# Polar metabolites in stool of healthy omnivorous human donors (HILIC, positive ion mode)

Stool from healthy adults screened as fecal microbiota transplant donors by a public stool bank was homogenized and extracted for untargeted metabolite profiling. This page covers polar compounds detected by hydrophilic-interaction chromatography with positive electrospray ionization, in donors who eat an omnivorous diet. Stool metabolites come from the diet, from the host and, to a large degree, from gut bacterial metabolism.

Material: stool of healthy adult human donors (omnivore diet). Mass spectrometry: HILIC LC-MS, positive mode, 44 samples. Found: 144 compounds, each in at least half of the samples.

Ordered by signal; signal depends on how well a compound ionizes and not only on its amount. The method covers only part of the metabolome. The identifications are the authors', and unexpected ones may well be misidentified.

• Mevalonic acid
• Betaine
• Valine
• Leucine
• Isoleucine
• SDMA
• ADMA
• Pyroglutamic acid
• Spermidine
• Threonine
• 3-Dehydroxycarnitine
• beta-Alanine
• N1-Acetylspermidine
• Hypoxanthine
• Bilirubin
• Phosphocholine
• Sarcosine
• CAR 6:0
• Glycerol
• CAR 20:4
• Sphinganine
• Proline betaine
• Thiamine
• Choline
• Glutamic acid
• Methionine sulfoxide
• Acetylcholine
• Lysine
• DMGV
• Proline
• Pyridoxamine
• 2'-Deoxyadenosine
• Adenosine
• Arginine
• Nicotinic acid
• Pipecolic acid
• N1-Acetylspermine
• N-Acetylphenylalanine
• Glycerophosphocholine
• Tyramine
• Carnitine
• 6,8-Dihydroxypurine
• Phenylalanine
• Cytidine
• Xanthine
• Guanine
• Urocanic acid
• Cadaverine
• CAR 26:0
• N-Acetylputrescine
• Xanthosine
• Citrulline
• N6-Acetyllysine
• Guanosine
• Histamine
• 5-Hydroxyindoleacetic acid
• Histidine
• Tyrosine
• Phytosphingosine
• N-Acetylleucine
• Tryptophan
• Alanylalanine
• Cyclohexylamine
• Pseudouridine
• Nicotinamide
• Creatinine
• Putrescine
• NMMA
• Glutamine
• Taurine
• 3-Methylhistidine
• Kynurenic acid
• CAR 18:1;OH
• N-alpha-Acetylarginine
• Thymidine
• Aspartic acid
• Ornithine
• 5'-Methylthioadenosine
• CAR 3:0
• S-Adenosylmethionine
• Pterin
• Methionine
• Cytosine
• N-Acetylornithine
• N-Acetyltryptophan
• CAR 18:0
• Cortexolone or 21-Deoxycortisol
• Alanine
• 3-Methoxytyramine
• LPC 18:0
• CAR 20:0
• Cortisol
• Anserine
• Imidazoleacetic acid
• CAR 2:0
• 2'-Deoxycytidine
• SM 34:1;O2
• 1-Methylnicotinamide
• Acetaminophen
• CAR 4:0
• Adrenochrome
• Anthranilic acid
• CAR 16:0
• Homoserine
• Serine
• Ectoine
• CAR 5:1
• CAR 5:0;DC
• 1-Methylguanosine or 2-O-Methylguanosine
• GABA or alpha-Aminoisobutyric acid
• Atenolol
• CAR 18:1
• DOPA
• 5-Methylcytidine
• 1-Methylhistamine
• N-Acetylglutamine
• Metanephrine
• CAR 5:0
• Hydroxyproline
• Histidinol
• Serotonin
• m-Coumaric acid
• Cellobiose
• Cortisone
• 1-Methyladenosine
• 5-Hydroxytryptophan
• Creatine
• 4-Guanidinobutanoic acid
• 3-Hydroxyanthranilic acid
• N-Carbamoyl-beta-alanine
• Glycine
• CAR 4:0;OH
• 5-Methylcytosine
• Cotinine
• CAR 18:2
• CAR DC 3:0;Me
• Dimethylglycine
• beta-Guanidinopropionic acid
• Carnosine
• Asparagine
• CAR 9:0
• 5-Aminolevulinic acid
• 2'-O-Methyladenosine or 3'-O-Methyladenosine
• Guanidoacetic acid

Betaine and the branched-chain amino acids valine, leucine and isoleucine rank near the top, together with the methylated arginines SDMA and ADMA and the polyamine spermidine. Drug and exposure markers such as acetaminophen, atenolol and cotinine appear at low rank and likely reflect individual donors' medication or smoking. Signal intensity depends on how well each compound ionizes, so ranks are not direct comparisons of concentration between compounds.